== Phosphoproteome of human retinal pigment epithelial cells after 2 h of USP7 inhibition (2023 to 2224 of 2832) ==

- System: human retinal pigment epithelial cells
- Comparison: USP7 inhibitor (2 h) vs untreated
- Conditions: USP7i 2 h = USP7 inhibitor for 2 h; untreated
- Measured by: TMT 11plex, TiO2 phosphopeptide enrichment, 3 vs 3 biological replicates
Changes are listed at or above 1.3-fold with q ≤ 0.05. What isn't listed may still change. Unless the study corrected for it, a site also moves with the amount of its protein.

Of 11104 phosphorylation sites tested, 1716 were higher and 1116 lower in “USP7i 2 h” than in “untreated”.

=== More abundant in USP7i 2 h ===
Microtubule-actin cross-linking factor 1, isoforms 1/2/3/4/5 (MACF1 T4937 and/or S4945 and/or S4946) [Q9UPN3]: 1.5-fold; General transcription factor 3C polypeptide 2 (GTF3C2 S282) [Q8WUA4]: 1.5-fold; Molybdopterin synthase catalytic subunit (MOCS2 S20) [O96007]: 1.5-fold; Disks large homolog 5 (DLG5 S972) [Q8TDM6]: 1.5-fold; Structural maintenance of chromosomes protein 5 (SMC5 S25) [Q8IY18]: 1.5-fold; Leucine zipper protein 1 (LUZP1 S956) [Q86V48]: 1.5-fold; E3 ubiquitin-protein ligase TRIP12 (TRIP12 S340) [Q14669]: 1.5-fold; Nesprin-1 (SYNE1 S6230) [Q8NF91]: 1.5-fold; Actin-related protein 2/3 complex subunit 5 (ARPC5 S2) [O15511]: 1.5-fold; 26S proteasome non-ATPase regulatory subunit 3 (PSMD3 S6) [O43242]: 1.5-fold.
Dedicator of cytokinesis protein 5 (DOCK5 S1756) [Q9H7D0]: 1.5-fold; Calcium/calmodulin-dependent protein kinase type II subunit gamma (CAMK2G T37) [Q13555]: 1.5-fold; Uveal autoantigen with coiled-coil domains and ankyrin repeats (UACA T259) [Q9BZF9]: 1.5-fold; Transcription intermediary factor 1-beta (TRIM28 S473) [Q13263]: 1.5-fold; Inner centromere protein (INCENP S143) [Q9NQS7]: 1.5-fold; Etoposide-induced protein 2.4 homolog (EI24 S46) [O14681]: 1.5-fold; Sodium channel protein type 2 subunit alpha (SCN2A S1185) [Q99250]: 1.5-fold; Protein numb homolog (NUMB S634) [P49757]: 1.5-fold; Protein AHNAK2 (AHNAK2 S5707) [Q8IVF2]: 1.5-fold; THUMP domain-containing protein 1 (THUMPD1 S119) [Q9NXG2]: 1.5-fold.
Filamin-C (FLNC S2181) [Q14315]: 1.5-fold; RNA polymerase-associated protein RTF1 homolog (RTF1 S697) [Q92541]: 1.5-fold; Phosphatidylinositide phosphatase SAC2 (INPP5F S123) [Q9Y2H2]: 1.5-fold; THO complex subunit 2 (THOC2 T1385) [Q8NI27]: 1.5-fold; Dedicator of cytokinesis protein 1 (DOCK1 S1681) [Q14185]: 1.5-fold; Eukaryotic translation initiation factor 4 gamma 2 (EIF4G2 T508) [P78344]: 1.5-fold; Apoptotic chromatin condensation inducer in the nucleus (ACIN1 S714) [Q9UKV3]: 1.5-fold; Alpha-endosulfine (ENSA S43) [O43768]: 1.5-fold; Neuroblast differentiation-associated protein AHNAK (AHNAK S1010) [Q09666]: 1.5-fold; Bromodomain-containing protein 3 (BRD3 S558) [Q15059]: 1.5-fold.
Huntingtin (HTT S1874) [P42858]: 1.5-fold; TBC1 domain family member 10B (TBC1D10B S141) [Q4KMP7]: 1.5-fold; Probable ATP-dependent RNA helicase DDX5 (DDX5 S480) [P17844]: 1.5-fold; Transcription intermediary factor 1-beta (TRIM28 S479) [Q13263]: 1.5-fold; Trafficking protein particle complex subunit 12 (TRAPPC12 S276) [Q8WVT3]: 1.5-fold; Microtubule-associated protein 1B (MAP1B S1625) [P46821]: 1.5-fold; Protein PRRC2C (PRRC2C S2105) [Q9Y520]: 1.5-fold; Claspin (CLSPN S1316) [Q9HAW4]: 1.5-fold; Reticulon-3 (RTN3 S243) [O95197]: 1.5-fold; Eukaryotic translation initiation factor 4H (EIF4H S21) [Q15056]: 1.5-fold.
Serine/threonine-protein kinase OSR1 (OXSR1 T310) [O95747]: 1.5-fold; Phostensin (PPP1R18 S175) [Q6NYC8]: 1.5-fold; THO complex subunit 2 (THOC2 S1393) [Q8NI27]: 1.5-fold; AP2-associated protein kinase 1 (AAK1 S678) [Q2M2I8]: 1.5-fold; Prothymosin alpha (PTMA S9) [P06454]: 1.5-fold; Heterogeneous nuclear ribonucleoprotein M (HNRNPM S397) [P52272]: 1.5-fold; General transcription factor II-I (GTF2I T558) [P78347]: 1.5-fold; Sequestosome-1 (SQSTM1 S224) [Q13501]: 1.5-fold; Neuroblast differentiation-associated protein AHNAK (AHNAK S5749) [Q09666]: 1.5-fold; Methyl-CpG-binding domain protein 3 (MBD3 S56) [O95983]: 1.5-fold.
Transducin-like enhancer protein 4 (TLE4 S222) [Q04727]: 1.5-fold; Inner centromere protein (INCENP S148) [Q9NQS7]: 1.5-fold; Histone-lysine N-methyltransferase EHMT1 (EHMT1 S1276) [Q9H9B1]: 1.5-fold; Proliferation marker protein Ki-67 (MKI67 S131) [P46013]: 1.5-fold; Protein PRRC2C (PRRC2C T2682) [Q9Y520]: 1.5-fold; Reticulon-4 (RTN4 S7) [Q9NQC3]: 1.5-fold; Scaffold attachment factor B2 (SAFB2 S513) [Q14151]: 1.5-fold; Pleckstrin homology domain-containing family G member 5 (PLEKHG5 S193) [O94827]: 1.5-fold; Telomerase RNA component interacting RNase (TRIR T138) [Q9BQ61]: 1.5-fold; RNA-binding protein 14 (RBM14 S618) [Q96PK6]: 1.5-fold.
Drebrin-like protein (DBNL S272) [Q9UJU6]: 1.5-fold; MOB kinase activator 1B (MOB1B/MOB1A T35) [Q7L9L4]: 1.5-fold; Rab11 family-interacting protein 5 (RAB11FIP5 S547) [Q9BXF6]: 1.5-fold; SCY1-like protein 2 (SCYL2 T679) [Q6P3W7]: 1.5-fold; Afadin (AFDN S216) [P55196]: 1.5-fold; Protein capicua homolog (CIC S1405) [Q96RK0]: 1.5-fold; Pleckstrin homology-like domain family B member 2 (PHLDB2 T574) [Q86SQ0]: 1.5-fold; Pleckstrin homology-like domain family B member 2 (PHLDB2 S965) [Q86SQ0]: 1.5-fold; Tubulin beta chain (TUBB/TUBB4B/TUBB4A/… T274) [P07437]: 1.5-fold; Transport and Golgi organization protein 1 homolog (MIA3 S1553) [Q5JRA6]: 1.5-fold.
Calmodulin-regulated spectrin-associated protein 2 (CAMSAP2 S1019) [Q08AD1]: 1.5-fold; E3 ubiquitin-protein ligase UBR4 (UBR4 S178) [Q5T4S7]: 1.5-fold; E3 ubiquitin-protein ligase SH3RF1 (SH3RF1 S532) [Q7Z6J0]: 1.5-fold; Transformer-2 protein homolog beta (TRA2B S215) [P62995]: 1.5-fold; Serine/threonine-protein kinase MARK2 (MARK2 S398) [Q7KZI7]: 1.5-fold; Afadin (AFDN S1721) [P55196]: 1.5-fold; Splicing factor 45 (RBM17 S169) [Q96I25]: 1.5-fold; Aminoacyl tRNA synthase complex-interacting multifunctional protein 1 (AIMP1 S147) [Q12904]: 1.5-fold; Neuroblast differentiation-associated protein AHNAK (AHNAK S216) [Q09666]: 1.5-fold; Protein TASOR (TASOR S903) [Q9UK61]: 1.5-fold.
Plakophilin-2 (PKP2 S155) [Q99959]: 1.5-fold; B-cell CLL/lymphoma 9-like protein (BCL9L S118) [Q86UU0]: 1.5-fold; PHD finger protein 23 (PHF23 S124) [Q9BUL5]: 1.5-fold; Inactive rhomboid protein 2 (RHBDF2 S115) [Q6PJF5]: 1.5-fold; Rho guanine nucleotide exchange factor 40 (ARHGEF40 S1513) [Q8TER5]: 1.5-fold; RNA-binding protein 33 (RBM33 S973) [Q96EV2]: 1.5-fold; Sodium/potassium-transporting ATPase subunit alpha-1 (ATP1A1 S40) [P05023]: 1.5-fold; Ubiquitin-associated protein 2-like (UBAP2L S116) [Q14157]: 1.5-fold; Erbin (ERBIN S440) [Q96RT1]: 1.5-fold; RAF proto-oncogene serine/threonine-protein kinase (RAF1 S29) [P04049]: 1.5-fold.
Anillin (ANLN S276) [Q9NQW6]: 1.5-fold; SCY1-like protein 2 (SCYL2 S677) [Q6P3W7]: 1.5-fold; Tight junction protein 1 (TJP1 S1051) [Q07157]: 1.5-fold; Ubiquitin-associated protein 1 (UBAP1 S146) [Q9NZ09]: 1.5-fold; X-ray repair cross-complementing protein 6 (XRCC6 S2) [P12956]: 1.5-fold; Ataxin-2-like protein (ATXN2L S168) [Q8WWM7]: 1.5-fold; FK506-binding protein 15 (FKBP15 S1114) [Q5T1M5]: 1.5-fold; 182 kDa tankyrase-1-binding protein (TNKS1BP1 S1138) [Q9C0C2]: 1.5-fold; Phosphofurin acidic cluster sorting protein 1 (PACS1 S430) [Q6VY07]: 1.5-fold; Caskin-2 (CASKIN2 S396) [Q8WXE0]: 1.5-fold.
E3 ubiquitin-protein ligase MARCHF7 (MARCHF7 S300) [Q9H992]: 1.5-fold.

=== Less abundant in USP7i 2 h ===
Sp110 nuclear body protein (SP110 S380) [Q9HB58]: 1.3-fold; Histone-lysine N-methyltransferase SETD2 (SETD2 S614) [Q9BYW2]: 1.3-fold; Protein SON (SON S1769) [P18583]: 1.3-fold; ADP-ribosylation factor GTPase-activating protein 1 (ARFGAP1 T135) [Q8N6T3]: 1.3-fold; Zinc finger protein 740 (ZNF740 S44) [Q8NDX6]: 1.3-fold; Protein CASC3 (CASC3 S45) [O15234]: 1.3-fold; Solute carrier family 38 member 10 (SLC38A10 S997) [Q9HBR0]: 1.3-fold; LIM domain only protein 7 (LMO7 S704) [Q8WWI1]: 1.3-fold; Charged multivesicular body protein 7 (CHMP7 S417) [Q8WUX9]: 1.3-fold; BMP-2-inducible protein kinase (BMP2K S949) [Q9NSY1]: 1.3-fold; Serine/arginine repetitive matrix protein 1 (SRRM1 S756) [Q8IYB3]: 1.3-fold; Rho GTPase-activating protein 5 (ARHGAP5 S590) [Q13017]: 1.3-fold; Treacle protein (TCOF1 S1376) [Q13428]: 1.3-fold; Ubiquitin carboxyl-terminal hydrolase 20 (USP20 S132) [Q9Y2K6]: 1.3-fold; Caveolae-associated protein 1 (CAVIN1 S389) [Q6NZI2]: 1.3-fold; Nuclear receptor corepressor 2 (NCOR2 S2203) [Q9Y618]: 1.3-fold; Interleukin-6 receptor subunit beta (IL6ST S667) [P40189]: 1.3-fold; Protein capicua homolog (CIC S1345) [Q96RK0]: 1.3-fold; ATPase family AAA domain-containing protein 5 (ATAD5 T1213) [Q96QE3]: 1.3-fold; Apoptosis-stimulating of p53 protein 2 (TP53BP2 S480) [Q13625]: 1.3-fold; Ribosomal protein S6 kinase alpha-1 (RPS6KA1 T384) [Q15418]: 1.3-fold; MARCKS-related protein (MARCKSL1 S22) [P49006]: 1.3-fold; WD repeat-containing protein 44 (WDR44 S27) [Q5JSH3]: 1.3-fold; Scaffold attachment factor B2 (SAFB2/SAFB S246) [Q14151]: 1.3-fold; Cell cycle and apoptosis regulator protein 2 (CCAR2 S678) [Q8N163]: 1.3-fold; Thyroid hormone receptor-associated protein 3 (THRAP3 S248) [Q9Y2W1]: 1.3-fold.
Queuine tRNA-ribosyltransferase catalytic subunit 1 (QTRT1 S9) [Q9BXR0]: 1.3-fold; Prelamin-A/C (LMNA S414) [P02545]: 1.3-fold; PH and SEC7 domain-containing protein 3 (PSD3 S1020) [Q9NYI0]: 1.3-fold; Lysine-specific demethylase 2B (KDM2B S474) [Q8NHM5]: 1.3-fold; Membrane-associated phosphatidylinositol transfer protein 1 (PITPNM1 S373) [O00562]: 1.3-fold; POU domain, class 2, transcription factor 1 (POU2F1 S448) [P14859]: 1.3-fold; Serine/arginine repetitive matrix protein 2 (SRRM2 S455) [Q9UQ35]: 1.3-fold; Dedicator of cytokinesis protein 7 (DOCK7 S2129) [Q96N67]: 1.3-fold; SAFB-like transcription modulator (SLTM S553) [Q9NWH9]: 1.3-fold; Serine/arginine repetitive matrix protein 1 (SRRM1 S597) [Q8IYB3]: 1.3-fold; Protein diaphanous homolog 2 (DIAPH2 S172) [O60879]: 1.3-fold; Heterogeneous nuclear ribonucleoprotein M (HNRNPM S432) [P52272]: 1.3-fold; DNA topoisomerase 2-beta (TOP2B S1526) [Q02880]: 1.3-fold; Sterile alpha motif domain-containing protein 1 (SAMD1 T157) [Q6SPF0]: 1.3-fold; High mobility group protein HMGI-C (HMGA2 S105) [P52926]: 1.3-fold; Vacuolar fusion protein MON1 homolog A (MON1A S128) [Q86VX9]: 1.3-fold; Zinc finger CCHC domain-containing protein 8 (ZCCHC8 S427) [Q6NZY4]: 1.3-fold; Tyrosine-protein kinase Lyn (LYN S13) [P07948]: 1.3-fold; Protein Spindly (SPDL1 S555) [Q96EA4]: 1.3-fold; RNA-binding protein 8A (RBM8A S24) [Q9Y5S9]: 1.3-fold; Nipped-B-like protein (NIPBL S2658) [Q6KC79]: 1.3-fold; Histone-lysine N-methyltransferase SETD2 (SETD2 S2080 and/or S2082) [Q9BYW2]: 1.3-fold; Polycystin-2 (PKD2 S812) [Q13563]: 1.3-fold; ETS-related transcription factor Elf-1 (ELF1 S168) [P32519]: 1.3-fold; PHD finger protein 6 (PHF6 S145) [Q8IWS0]: 1.3-fold; Translocon-associated protein subunit alpha (SSR1 S254) [P43307]: 1.3-fold.
Protein capicua homolog (CIC T1344) [Q96RK0]: 1.3-fold; Rho GTPase-activating protein 7 (DLC1 S946) [Q96QB1]: 1.3-fold; U2 snRNP-associated SURP motif-containing protein (U2SURP S67) [O15042]: 1.3-fold; Protein scribble homolog (SCRIB S504) [Q14160]: 1.3-fold; Splicing factor U2AF 65 kDa subunit (U2AF2 S79) [P26368]: 1.3-fold; Serum response factor-binding protein 1 (SRFBP1 S203) [Q8NEF9]: 1.3-fold; Periodic tryptophan protein 1 homolog (PWP1 T55) [Q13610]: 1.3-fold; Long-chain-fatty-acid--CoA ligase 6 (ACSL6 T289 and/or S298) [Q9UKU0]: 1.3-fold; Pecanex-like protein 1 (PCNX1 S571) [Q96RV3]: 1.3-fold; Microtubule-associated protein 1B (MAP1B S1793) [P46821]: 1.3-fold; INO80 complex subunit B (INO80B S351) [Q9C086]: 1.3-fold; Scaffold attachment factor B1 (SAFB S582) [Q15424]: 1.3-fold; Cell division cycle 5-like protein (CDC5L T385) [Q99459]: 1.3-fold; DNA topoisomerase 2-beta (TOP2B S1524) [Q02880]: 1.3-fold; LIM domain kinase 1 (LIMK1 S298) [P53667]: 1.3-fold; RNA-binding motif protein, X chromosome (RBMX/RBMXL1 S316) [P38159]: 1.3-fold; DNA topoisomerase 2-beta (TOP2B S1522) [Q02880]: 1.3-fold; Protein timeless homolog (TIMELESS S1173) [Q9UNS1]: 1.3-fold; Torsin-1A-interacting protein 1 (TOR1AIP1 S156) [Q5JTV8]: 1.3-fold; VPS9 domain-containing protein 1 (VPS9D1 S116) [Q9Y2B5]: 1.3-fold; Serine/threonine-protein kinase 11-interacting protein (STK11IP S761) [Q8N1F8]: 1.3-fold; Small ribosomal subunit protein eS6 (RPS6 S235) [P62753]: 1.3-fold; Nuclear receptor corepressor 2 (NCOR2 S1323) [Q9Y618]: 1.3-fold; Microcephalin (MCPH1 S333) [Q8NEM0]: 1.3-fold; Golgi-specific brefeldin A-resistance guanine nucleotide exchange factor 1 (GBF1 S1785) [Q92538]: 1.3-fold; La-related protein 7 (LARP7 S265) [Q4G0J3]: 1.3-fold.
Survival motor neuron protein (SMN1 S28) [Q16637]: 1.3-fold; Double-stranded RNA-specific adenosine deaminase (ADAR S825) [P55265]: 1.3-fold; Smad nuclear-interacting protein 1 (SNIP1 S76) [Q8TAD8]: 1.3-fold; Protein diaphanous homolog 3 (DIAPH3 S1096) [Q9NSV4]: 1.3-fold; Nuclear receptor coactivator 7 (NCOA7 S211) [Q8NI08]: 1.3-fold; Unconventional myosin-XVIIIa (MYO18A S2002) [Q92614]: 1.3-fold; Signal recognition particle receptor subunit alpha (SRPRA S296 and/or S297 and/or S298) [P08240]: 1.3-fold; Torsin-1A-interacting protein 1 (TOR1AIP1 S157) [Q5JTV8]: 1.3-fold; Melanoma-associated antigen D2 (MAGED2 S247) [Q9UNF1]: 1.3-fold; Non-selective voltage-gated ion channel VDAC3 (VDAC3 T4) [Q9Y277]: 1.3-fold; Zinc finger protein 800 (ZNF800 S647) [Q2TB10]: 1.3-fold; Cyclin-K (CCNK S340) [O75909]: 1.3-fold; Serologically defined colon cancer antigen 8 (SDCCAG8 S92) [Q86SQ7]: 1.3-fold; Microtubule-associated protein 4 (MAP4 S787) [P27816]: 1.3-fold; Serine/threonine-protein kinase PAK 4 (PAK4 T207) [O96013]: 1.3-fold; Mediator of DNA damage checkpoint protein 1 (MDC1 T455) [Q14676]: 1.3-fold; Osteopetrosis-associated transmembrane protein 1 (OSTM1 S325) [Q86WC4]: 1.3-fold; Zinc finger protein 532 (ZNF532 S298) [Q9HCE3]: 1.3-fold; Threonine--tRNA ligase 1, cytoplasmic (TARS1 S8) [P26639]: 1.3-fold; T-box transcription factor TBX2 (TBX2 S705 and/or S710) [Q13207]: 1.3-fold; Nectin-3 (NECTIN3 S465) [Q9NQS3]: 1.3-fold; Uncharacterized protein KIAA1671 (KIAA1671 S404) [Q9BY89]: 1.3-fold; DET1- and DDB1-associated protein 1 (DDA1 S33) [Q9BW61]: 1.3-fold.